Vacuolar membrane proteome of wild-type Saccharomyces cerevisiae in late exponential growth (1 to 524 of 2623)

Wild-type baker's yeast was grown to late exponential phase in synthetic complete medium. Intact vacuoles, the yeast counterpart of lysosomes, were floated on Ficoll density gradients and then burst osmotically to recover their membranes. These cells are the reference strain in a study of Ncr1, the yeast orthologue of the human cholesterol-export protein NPC1 whose loss causes Niemann–Pick type C disease.

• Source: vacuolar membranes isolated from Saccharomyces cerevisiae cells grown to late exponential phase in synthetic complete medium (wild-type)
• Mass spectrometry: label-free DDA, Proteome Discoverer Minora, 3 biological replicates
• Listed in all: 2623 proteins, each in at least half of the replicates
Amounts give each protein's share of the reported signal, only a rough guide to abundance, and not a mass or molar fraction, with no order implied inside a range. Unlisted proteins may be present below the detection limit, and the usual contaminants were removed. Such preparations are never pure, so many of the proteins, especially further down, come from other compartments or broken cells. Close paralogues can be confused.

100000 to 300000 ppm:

| symbol | known location |
| --- | --- |
| PMA1 | cell membrane |

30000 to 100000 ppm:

| gene name | known location |
| --- | --- |
| VPH1 | vacuole |
| YBT1 | vacuole |

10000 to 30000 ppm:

| gene | known location |
| --- | --- |
| FKS1 | mitochondrion and cell membrane |
| GAS1 | cell membrane and secreted |
| POR1 | mitochondrion |
| VAC8 | vacuole |
| YCF1 | vacuole |

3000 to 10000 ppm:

| gene | known location |
| --- | --- |
| ADP1 | endoplasmic reticulum |
| APE3 | vacuole |
| ATG27 | cytoplasmic vesicle membrane and Golgi |
| BPT1 | vacuole |
| CCC1 | Golgi and vacuole |
| CHO2 | endoplasmic reticulum |
| DAP2 | vacuole |
| ERG1 | microsome membrane and endoplasmic reticulum |
| ERG11 | endoplasmic reticulum |
| ERG6 | microsome and mitochondrion |
| FET5 | cell membrane |
| GSF2 | endoplasmic reticulum |
| HXT3 | membrane |
| KAR2 | endoplasmic reticulum |
| MRH1 | cell membrane and mitochondrion |
| NCR1 | vacuole |
| PDR5 | cell membrane |
| PET9 | mitochondrion |
| PFF1 | vacuole |
| PHO8 | vacuole and cytoplasm |
| PHO88 | endoplasmic reticulum and mitochondrion |
| PHO91 | vacuole |
| PMC1 | vacuole |
| PMT2 | endoplasmic reticulum |
| RHO1 | cell membrane and endosome membrane |
| RTN1 | endoplasmic reticulum |
| SAC1 | endoplasmic reticulum and Golgi |
| SCS2 | endoplasmic reticulum and nucleus |
| SEC63 | endoplasmic reticulum and nucleus |
| SMF3 | vacuole and endoplasmic reticulum |
| SPF1 | endoplasmic reticulum |
| TCB1 | cell membrane and endoplasmic reticulum |
| TCB3 | cell membrane and endoplasmic reticulum |
| TEF1 | cytoplasm and cytoskeleton |
| TOM40 | mitochondrion |
| VMA1 | vacuole |
| VMA2 | vacuole |
| VMA6 | vacuole |
| VMA9 | vacuole |
| VPS15 | Golgi and endosome membrane |
| VTC2 | vacuole and cytoplasm |
| VTC3 | vacuole and cytoplasm |
| VTC4 | vacuole and cytoplasm |
| VTC5 | vacuole |
| YNL115C | vacuole |
| YPK9 | vacuole |
| YPT7 | late endosome and vacuole |
| ZRC1 | vacuole |

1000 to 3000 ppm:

| gene | known location |
| --- | --- |
| ACC1 | cytoplasm and endoplasmic reticulum |
| ALO1 | mitochondrion |
| APE1 | vacuole |
| ATP1 | mitochondrion |
| ATP4 | mitochondrion |
| ATP7 | mitochondrion |
| AVT7 | vacuole |
| AYR1 | lipid droplet and mitochondrion |
| BGL2 | secreted and cell wall |
| CBR1 | mitochondrion |
| CDC42 | cell membrane |
| CHO1 | microsome membrane and endoplasmic reticulum |
| COT1 | vacuole |
| CPS1 | vacuole |
| CSC1 | membrane |
| DNF2 | cell membrane |
| DPM1 | endoplasmic reticulum |
| DPP1 | vacuole |
| ECM33 | cell membrane and secreted |
| EHT1 |  |
| ELO3 | endoplasmic reticulum |
| EMC1 | endoplasmic reticulum |
| EMP24 | endoplasmic reticulum and Golgi |
| ENO2 | cytoplasm |
| ERG5 | endoplasmic reticulum |
| ERG9 | endoplasmic reticulum and microsome |
| ERO1 | endoplasmic reticulum |
| ERV25 | endoplasmic reticulum and Golgi |
| FAA1 | lipid droplet and cell membrane |
| FAA4 | lipid droplet |
| FAT1 | lipid droplet and cell membrane |
| FMP42 | vacuole |
| FRA1 | cytoplasm |
| FSF1 | mitochondrion |
| GCV2 | mitochondrion |
| GDA1 | Golgi |
| GPT2 | lipid droplet and endoplasmic reticulum |
| HHF1 | nucleus and chromosome |
| HSP60 | mitochondrion |
| HTA2 | nucleus and chromosome |
| HXT7 | membrane |
| IFA38 | endoplasmic reticulum |
| ILV1 | mitochondrion |
| ILV2 | mitochondrion |
| ILV5 | mitochondrion |
| IST2 | cell membrane |
| KRE6 | Golgi |
| LAP3 | cytoplasm and mitochondrion |
| LCB1 | cytoplasm and endoplasmic reticulum |
| LCB2 | cytoplasm and endoplasmic reticulum |
| MAM3 | vacuole |
| MIR1 | mitochondrion |
| MNN10 | endoplasmic reticulum and Golgi |
| MRPL36 | mitochondrion |
| MSC7 | endoplasmic reticulum |
| NCP1 | endoplasmic reticulum and mitochondrion |
| NDE1 | mitochondrion |
| NEO1 | endosome membrane and Golgi |
| NVJ2 | endoplasmic reticulum and nucleus |
| NYV1 | vacuole |
| OLE1 | endoplasmic reticulum |
| OST1 | endoplasmic reticulum |
| PDC1 | cytoplasm and nucleus |
| PDR12 | cell membrane |
| PEP1 | Golgi and prevacuolar compartment membrane |
| PEP4 | vacuole |
| PET10 | lipid droplet and membrane |
| PGK1 | cytoplasm and mitochondrion |
| PHB2 | mitochondrion |
| PMT1 | endoplasmic reticulum |
| PMT4 | endoplasmic reticulum |
| POM152 | nucleus and nuclear pore complex |
| RPL24B | cytoplasm |
| RPL3 | cytoplasm |
| RPS31 | cytoplasm and nucleus |
| SCS7 | endoplasmic reticulum |
| SEC4 | cytoplasmic vesicle and secretory vesicle membrane |
| SEC61 | endoplasmic reticulum |
| SEC66 | endoplasmic reticulum |
| SEY1 | endoplasmic reticulum |
| SHE10 | mitochondrion |
| SLC1 | lipid droplet |
| SNQ2 | membrane |
| SSB2 | cytoplasm |
| SSC1 | mitochondrion |
| SSH1 | endoplasmic reticulum |
| SSO2 | membrane |
| SSS1 | endoplasmic reticulum |
| STE24 | endoplasmic reticulum |
| STT3 | endoplasmic reticulum |
| SWP1 | endoplasmic reticulum |
| SYG1 | cell membrane |
| TCB2 | cell membrane and endoplasmic reticulum |
| TDH3 | cytoplasm and mitochondrion |
| TOH1 | cell membrane |
| TOR1 | cell membrane and vacuole |
| TY1B-OL | cytoplasm and nucleus |
| VBA4 | vacuole |
| VCX1 | vacuole |
| VMA3 | vacuole |
| VNX1 | vacuole |
| VPS13 | endosome membrane and mitochondrion |
| VPS62 | membrane |
| VSB1 | vacuole |
| VTC1 | vacuole and cytoplasm |
| VTI1 | prevacuolar compartment membrane and Golgi |
| WBP1 | endoplasmic reticulum |
| YBR287W | membrane |
| YCK3 | cell membrane and nucleus |
| YCP4 | cytoplasm and membrane raft |
| YET1 | endoplasmic reticulum |
| YET3 | endoplasmic reticulum |
| YHM2 | mitochondrion |
| YLR001C | vacuole |
| YNR021W | endoplasmic reticulum |
| YOP1 | endoplasmic reticulum and Golgi |
| YPQ1 | vacuole |
| YPT1 | endoplasmic reticulum and Golgi |
| YPT31 | Golgi |
| YRO2 | membrane |
| YVC1 | vacuole |

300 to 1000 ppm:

| gene name | known location |
| --- | --- |
| ACO1 | mitochondrion and cytoplasm |
| ADH1 | cytoplasm |
| AFG3 | mitochondrion |
| AIM6 |  |
| AKR1 | early endosome membrane and Golgi |
| AKR2 | membrane |
| ALD4 | mitochondrion |
| ALE1 | endoplasmic reticulum |
| ALG11 | endoplasmic reticulum |
| ALG2 | endoplasmic reticulum |
| ALG9 | endoplasmic reticulum |
| AMS1 | vacuole |
| ANR2 | lipid droplet |
| APE2 | periplasm and cytoplasm |
| APE4 | cytoplasm and vacuole |
| ARF1 | Golgi |
| ATG22 | vacuole |
| ATG42 | vacuole |
| ATO3 | cell membrane |
| ATP2 | mitochondrion |
| AVT1 | vacuole |
| AVT3 | vacuole |
| AVT6 | vacuole |
| BNA4 | mitochondrion |
| BXI1 | endoplasmic reticulum and vacuole |
| CCT8 | cytoplasm |
| CDC19 |  |
| CDS1 | endoplasmic reticulum and cytoplasmic vesicle |
| COR1 | mitochondrion |
| COX2 | mitochondrion |
| CST26 | lipid droplet |
| CTR1 | cell membrane |
| CWH43 | cell membrane and endoplasmic reticulum |
| CYT1 | mitochondrion |
| DCW1 | cell membrane |
| DED1 | cytoplasm |
| DFM1 | endoplasmic reticulum |
| DIC1 | mitochondrion |
| DLD1 | mitochondrion |
| DNF1 | cell membrane and endosome membrane |
| DOP1 | Golgi |
| DPL1 | endoplasmic reticulum |
| DRS2 | Golgi and endosome membrane |
| EFT1 | cytoplasm |
| EGD2 | cytoplasm and nucleus |
| ELO2 | endoplasmic reticulum |
| EMC10 | endoplasmic reticulum |
| EMC4 | endoplasmic reticulum |
| EMC5 | endoplasmic reticulum |
| EMP47 | Golgi and endoplasmic reticulum |
| ENA2 | cell membrane |
| ENV9 | lipid droplet and membrane |
| EPS1 | endoplasmic reticulum |
| ERG2 | endoplasmic reticulum |
| ERG26 | endoplasmic reticulum |
| ERG27 | endoplasmic reticulum and lipid droplet |
| ERG3 | endoplasmic reticulum |
| ERG4 | endoplasmic reticulum |
| ERJ5 | endoplasmic reticulum |
| ERP1 | endoplasmic reticulum |
| ERP2 | endoplasmic reticulum |
| ERP4 | endoplasmic reticulum |
| ERV14 | endoplasmic reticulum and Golgi |
| ERV29 | endoplasmic reticulum |
| ERV46 | endoplasmic reticulum and Golgi |
| EXG2 | cell membrane |
| EXP1 | endoplasmic reticulum and cytoplasmic vesicle |
| FBA1 |  |
| FET3 | cell membrane |
| FIG4 | vacuole |
| FMP27 | cell membrane and endoplasmic reticulum |
| FRE1 | cell membrane |
| FRE6 | vacuole |
| FRE8 | membrane |
| FTH1 | vacuole |
| FTR1 | membrane |
| FUN26 | membrane |
| GAA1 | endoplasmic reticulum |
| GAS3 | secreted and cell wall |
| GAS5 | secreted and cell wall |
| GCN1 | cytoplasm |
| GET1 | endoplasmic reticulum and Golgi |
| GET2 | endoplasmic reticulum and Golgi |
| GGC1 | mitochondrion |
| GNP1 | mitochondrion |
| GPA1 | cell membrane and endosome membrane |
| GPI16 | endoplasmic reticulum |
| GPI17 | endoplasmic reticulum |
| GPM1 | cytoplasm and mitochondrion |
| GRX2 | cytoplasm and mitochondrion |
| GSC2 | membrane |
| GUA1 | cytoplasm and cytosol |
| HFD1 | lipid droplet and mitochondrion |
| HHT1 | nucleus and chromosome |
| HLJ1 |  |
| HMG1 | endoplasmic reticulum and nucleus |
| HMG2 | endoplasmic reticulum and nucleus |
| HSC82 | cytoplasm and mitochondrion |
| HTB1 | nucleus and chromosome |
| HXT1 | membrane |
| HXT2 | membrane |
| HXT4 | cell membrane |
| IDH2 | mitochondrion |
| IDP1 | mitochondrion |
| ILV3 | mitochondrion |
| INP54 | endoplasmic reticulum |
| ISC1 | endoplasmic reticulum and mitochondrion |
| KGD1 | mitochondrion |
| KGD2 | mitochondrion |
| KOG1 | cell membrane and vacuole |
| KRE2 | Golgi |
| KTR1 | Golgi |
| KTR3 | membrane |
| KTR4 | membrane |
| LAT1 | mitochondrion |
| LCB4 | cell membrane and endoplasmic reticulum |
| LEM3 | cell membrane |
| LOA1 | lipid droplet and endoplasmic reticulum |
| LRO1 | endoplasmic reticulum and nucleus |
| LSP1 | cytoplasm and cell cortex |
| MAE1 | mitochondrion |
| MCD4 | endoplasmic reticulum and Golgi |
| MCH1 | vacuole |
| MCR1 | mitochondrion |
| MCY1 | mitochondrion |
| MDH3 | peroxisome |
| MDM38 | mitochondrion |
| MDN1 | nucleus and nucleolus |
| MGR1 | mitochondrion |
| MIC10 | mitochondrion |
| MIC27 | mitochondrion |
| MIC60 | mitochondrion |
| MIS1 | mitochondrion |
| MKT1 | cytoplasm and cytosol |
| MNN11 | Golgi |
| MNN2 | Golgi |
| MNN5 | Golgi |
| MNN9 | endoplasmic reticulum and Golgi |
| MNR2 | membrane |
| MON2 | Golgi |
| MSC1 |  |
| MSC6 | mitochondrion |
| MSS116 | mitochondrion |
| MYO1 |  |
| MYO2 | bud neck and bud tip |
| NCE102 | cell membrane |
| NDC1 | nucleus and nuclear pore complex |
| NDI1 | mitochondrion |
| NOP1 | nucleus and nucleolus |
| NOP56 | nucleus and nucleolus |
| NTE1 | endoplasmic reticulum and lipid droplet |
| NUP157 | nucleus and nuclear pore complex |
| NUS1 | endoplasmic reticulum and lipid droplet |
| OAC1 | mitochondrion |
| ODC2 | mitochondrion |
| OLA1 | cytoplasm |
| OPI1 | endoplasmic reticulum and nucleus |
| OSM1 | mitochondrion |
| OST2 | endoplasmic reticulum |
| OST3 | endoplasmic reticulum |
| PAB1 | cytoplasm and nucleus |
| PBN1 | endoplasmic reticulum |
| PBR1 | endoplasmic reticulum |
| PDB1 | mitochondrion |
| PDI1 | endoplasmic reticulum |
| PDR16 | lipid droplet and microsome membrane |
| PEP3 | vacuole |
| PEP5 | vacuole |
| PEX14 | peroxisome |
| PFK1 | cytoplasm and mitochondrion |
| PGA2 | endoplasmic reticulum and nucleus |
| PGA3 | cell membrane and endoplasmic reticulum |
| PGC1 | mitochondrion and lipid droplet |
| PHB1 | mitochondrion |
| PHO86 | membrane |
| PIL1 | lipid droplet |
| PIM1 | mitochondrion |
| PMR1 | Golgi |
| PPN1 | vacuole and cytoplasm |
| PPN2 | vacuole |
| PRB1 | vacuole |
| PRC1 | vacuole |
| PRS3 | cytoplasm |
| PSG1 | Golgi and cytoplasmic vesicle |
| QCR2 | mitochondrion |
| QCR7 | mitochondrion |
| QDR2 | cell membrane |
| RAS2 | cell membrane |
| RAX1 | cell membrane and bud neck |
| RCF2 | mitochondrion |
| RHO3 | cell membrane |
| RMD1 | cytoplasm |
| RMD8 | membrane |
| RNQ1 | cytoplasm and nucleus |
| RNY1 | vacuole and cytoplasm |
| RPB2 | nucleus |
| RPL10 | cytoplasm |
| RPL11B | cytoplasm and nucleus |
| RPL13B | cytoplasm |
| RPL15A | cytoplasm |
| RPL16B | cytoplasm |
| RPL17A | cytoplasm |
| RPL18A | cytoplasm |
| RPL19B | cytoplasm |
| RPL20B | cytoplasm |
| RPL23A | cytoplasm |
| RPL24A | cytoplasm |
| RPL27A | cytoplasm |
| RPL2B | cytoplasm |
| RPL33A | cytoplasm |
| RPL35B | cytoplasm |
| RPL36B | cytoplasm |
| RPL4A | cytoplasm and nucleus |
| RPL7A | cytoplasm |
| RPL8A | cytoplasm |
| RPO21 | nucleus |
| RPS0B | cytoplasm |
| RPS11B | cytoplasm |
| RPS13 | cytoplasm |
| RPS14A | cytoplasm and nucleus |
| RPS17B | cytoplasm |
| RPS18A | cytoplasm |
| RPS1B | cytoplasm |
| RPS2 | cytoplasm and nucleus |
| RPS23B | cytoplasm |
| RPS29B | cytoplasm |
| RPS3 | cytoplasm |
| RPS4A | cytoplasm |
| RPS5 | cytoplasm |
| RPS6B | cytoplasm and nucleus |
| RPS8B | cytoplasm |
| RPS9B | cytoplasm and nucleus |
| RSN1 | membrane |
| RVB2 | nucleus and nucleoplasm |
| SAM1 |  |
| SAM50 | mitochondrion |
| SBH2 | endoplasmic reticulum |
| SCT1 | endoplasmic reticulum |
| SEC12 | endoplasmic reticulum and Golgi |
| SEC18 | cytoplasm |
| SEC53 | cytoplasm |
| SEC62 | endoplasmic reticulum |
| SEH1 | nucleus and nuclear pore complex |
| SFT2 | Golgi |
| SHM1 | mitochondrion |
| SNA4 | vacuole |
| SNL1 | endoplasmic reticulum and nucleus |
| SPC2 | endoplasmic reticulum |
| SPC3 | endoplasmic reticulum |
| SRC1 | nucleus |
| SRP102 | endoplasmic reticulum |
| SSA2 | cytoplasm and secreted |
| SSM4 | endoplasmic reticulum and nucleus |
| STV1 | endosome membrane and Golgi |
| SUR2 | endoplasmic reticulum |
| SVP26 | Golgi |
| TAT1 | membrane |
| TCD2 | mitochondrion |
| TED1 | endoplasmic reticulum |
| TGL1 | lipid droplet and membrane |
| TGL3 | lipid droplet |
| TIF1 | cytoplasm |
| TIM23 | mitochondrion |
| TIM50 | mitochondrion |
| TNA1 | membrane |
| TOM20 | mitochondrion |
| TOM22 | mitochondrion |
| TOM70 | mitochondrion |
| TOM71 | mitochondrion |
| TOR2 | cell membrane and vacuole |
| TPI1 |  |
| TPO3 | cell membrane |
| TPO4 | cell membrane |
| TSC10 | endoplasmic reticulum |
| TSC13 | endoplasmic reticulum |
| TUF1 | mitochondrion |
| TVP18 | Golgi |
| UBX2 | endoplasmic reticulum |
| UBX3 | cytoplasm |
| URA2 | cytoplasm |
| USE1 | endoplasmic reticulum |
| UTR2 | secreted and cell wall |
| VAC14 | vacuole |
| VAM3 | vacuole |
| VAM6 | vacuole |
| VAM7 | vacuole |
| VAN1 | endoplasmic reticulum and Golgi |
| VAS1 | cytoplasm and mitochondrion |
| VBA1 | vacuole |
| VHC1 | vacuole |
| VMA11 | vacuole |
| VMA13 | vacuole |
| VMA16 | vacuole |
| VMA4 | vacuole |
| VPS1 | cytoplasm and cytoskeleton |
| VPS21 | endosome membrane and mitochondrion |
| YBR096W |  |
| YBR241C | vacuole |
| YCK1 | cell membrane and mitochondrion |
| YCR023C | membrane |
| YDJ1 | cytoplasm and perinuclear region |
| YDR338C | membrane |
| YEF3 | cytoplasm and cytosol |
| YGL114W | membrane |
| YGL140C | membrane |
| YHB1 | cytoplasm |
| YHR045W | membrane |
| YJL193W | membrane |
| YKL100C | membrane and endoplasmic reticulum |
| YKT6 | cell membrane |
| YLR173W | membrane |
| YLR413W | cell membrane |
| YMC1 | mitochondrion |
| YME1 | mitochondrion |
| YME2 | mitochondrion |
| YML018C | vacuole |
| YMR160W |  |
| YMR209C | membrane |
| YOR1 | cell membrane |
| YPR063C | endoplasmic reticulum |
| YPT10 | cell membrane and vesicle |
| YPT32 | Golgi |
| YPT52 | cell membrane and endoplasmic reticulum |
| YTA12 | mitochondrion |
| ZRT1 | membrane |
| ZRT3 | vacuole |

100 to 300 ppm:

| gene | known location |
| --- | --- |
| ALG12 | endoplasmic reticulum |
| BAT1 | mitochondrion |
| CHS3 | cell membrane and bud neck |
| COY1 | Golgi |
| ERG7 | lipid droplet and endoplasmic reticulum |
| FAS1 |  |
| GOS1 | Golgi |
| ISA2 | mitochondrion |
| KRE5 | endoplasmic reticulum |
| LPD1 | mitochondrion |
| MDM1 | cytoplasm |
| MNN1 | Golgi |
| NUM1 | bud tip |
| PSD1 | mitochondrion and lipid droplet |
| RAX2 | cell membrane and bud neck |
| RPL12A | cytoplasm |
| STE4 |  |
| TIM44 | mitochondrion |
| URA7 |  |
| USA1 | endoplasmic reticulum |
| VMA8 | vacuole |

Vacuolar residents are well represented: the V-ATPase a-subunit Vph1 and other V-ATPase subunits, the VTC polyphosphate polymerase complex, the glutathione-conjugate pump Ycf1, Vac8, the zinc transporter Zrc1, the calcium pump Pmc1, the iron transporter Ccc1 and Ncr1 itself. The plasma-membrane proton pump Pma1 ranks highest, and ER proteins (Kar2, Sec63, ergosterol enzymes) and mitochondrial outer and inner membrane proteins (Por1, Tom40, Pet9) also appear. This shows the fraction is an enriched but not pure vacuolar membrane preparation.